Title: RAF20, RAF-like serine/threonine-protein kinase 20, Arabidopsis thaliana [Q9SAJ2]

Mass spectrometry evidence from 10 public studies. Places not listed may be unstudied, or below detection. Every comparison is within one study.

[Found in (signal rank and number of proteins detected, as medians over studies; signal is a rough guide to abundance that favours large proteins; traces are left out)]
- root  no. 3500 of 7800 (2 studies, 1700 to 5200)
- seedling  no. 3400 of 6000 (4 studies, 1100 to 4400)
- seed  no. 5300 of 7800 (1 study)
- whole plant  no. 6300 of 10000 (1 study)

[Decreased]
- carbon starvation vs control with carbon, in atg5 knockout [Arabidopsis thaliana plants]: 1.8× (n=4)

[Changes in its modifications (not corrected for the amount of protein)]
- T1125 and/or S1128 phosphorylation (Q9SAJ2): phosphate vs phosphate-starved [Arabidopsis thaliana suspension cell cultures]: 5.5× higher (n=4)